**Lipids of mouse dorsal root ganglia on a low-fat control diet at 16 weeks (positive-ion LC-MS) [1-193 of 386]**

Dorsal root ganglia hold the cell bodies of sensory neurons together with their satellite glia and myelinated fibres, and they are among the first tissues damaged in diabetic neuropathy. These ganglia came from male C57BL/6 mice fed a 10% fat control diet from 5 weeks of age and collected at 16 weeks. Lipids were profiled by reversed-phase liquid chromatography and mass spectrometry in positive-ion mode.

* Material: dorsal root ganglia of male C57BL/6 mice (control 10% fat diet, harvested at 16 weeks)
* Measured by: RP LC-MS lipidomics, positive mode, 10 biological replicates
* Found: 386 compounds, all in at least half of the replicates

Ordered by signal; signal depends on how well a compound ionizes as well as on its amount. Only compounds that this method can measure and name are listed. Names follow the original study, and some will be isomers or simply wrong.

SM 42:1; SM 36:1; PC 32:0; SM 42:2; PE P-36:2; PC 38:6; SM 34:1; PE 36:2; PC 36:2; SM 38:1; PE P-36:1.
TG 50:2; PE P-34:1; TG 52:3; SM 40:1; TG 52:4; TG 54:3; TG 50:3; PE 38:4; PE 34:1; TG 50:1; SM 42:0.
PE 36:1; PE 38:6; TG 54:4; DG 38:4; TG 48:1; PE 38:5; LPC 16:0; TG 48:2; PE 40:6; SM 36:2; PE P-38:4.
SM 38:0; SM 40:0; PE 40:7; PE P-40:4; SM 41:1; LPC 18:1; TG 54:5; PE P-38:6; TG 52:1; LPE 18:1; LPC 18:0.
PC 42:1; PE 36:4; SM 36:0; TG 48:3; PC 36:4; TG 54:2; PE P-40:5; SM 44:1; SM 40:2; PE P-40:6; PE 42:1.
TG 50:4; TG 46:1; PE P-36:4; DG 36:1; PE 34:2; PC 42:2; PE 40:8; DG 36:2; PE P-34:2; PE 36:3; TG 52:5.
PE 40:5; PC 37:5; PE P-38:3; SM 34:2; TG 46:2; SM 38:2; DG 34:2; SM 44:2; SM 39:1; TG 62:15; PE 38:3.
TG 54:6; PC 34:2; TG 54:0; DG 38:3; TG 48:0; TG 50:0; SM 41:2; LPE 18:3; LPC 24:0; PE P-38:1; SM 35:0.
PC 34:1; PE P-32:1; SM 43:1; PC 42:3; TG 46:0; LPE 18:0; SM 41:0; SM 43:2; PE 38:2; SM 37:1; PE P-38:2.
PE P-34:0; TG 56:4; TG 56:3; PE 42:8; DG 42:1; PE 40:1; PC 40:1; DG 36:4; PS 36:2; TG 56:7; PC 36:1.
PE P-40:1; PC 32:1; PC 42:7; PC 37:4 or PE 40:4; TG 56:6; LPE 22:6; TG 56:5; TG 52:6; TG 54:1; LPC P-18:0; TG 51:2.
TG 51:3; PC 30:0; TG 53:3; LPE 16:0; DG 36:3; TG 52:0; TG 44:1; PC 34:3; PE 35:1; TG 46:3; PE 41:1.
PE P-42:4; PE P-32:0; LPC 20:4; LPC 22:6; LPC 20:3; PC 38:7; PE 36:5; PE 42:2; PC 39:6; LPE 20:4; SM 33:1.
PE 32:1; LPC 18:2; LPC 22:0; DG 38:5; SM 32:1; TG 54:7; TG 53:2; TG 50:5; TG 49:2; PE 38:7; DG 38:2.
SM 42:4; PE P-42:6; PE 34:3; PC 34:4; PC 41:1; DG 32:1; PE 38:1; SM 43:0; DG 40:1; PC 44:12; PE 40:2.
PS 38:4; PE 21:4; TG 56:2; LPC 26:0; PC 42:4; PC 44:1; PE 44:1; PE 42:5; LPC 20:1; DG 40:4; DG 38:6.
PC 33:2; DG 32:2; PE 44:4; TG 49:1; PC 43:1; LPE 22:4; TG 44:2; TG 58:7; TG 40:1; LPC 19:0; PC 46:4.
TG 58:8; PC 36:3; DG 42:2; TG 55:3; SM 39:2; LPC 16:1.

Sphingomyelins (SM 42:1, 36:1, 42:2, 34:1) and ethanolamine plasmalogens (PE P-36:2, P-36:1, P-34:1) rank near the top, which fits the myelin-rich fibres running through the ganglion. Triglycerides such as TG 50:2 and TG 52:3 also rank high and may partly come from adherent fat or blood. Ionization efficiency differs between lipid classes, so intensities are best compared within a class.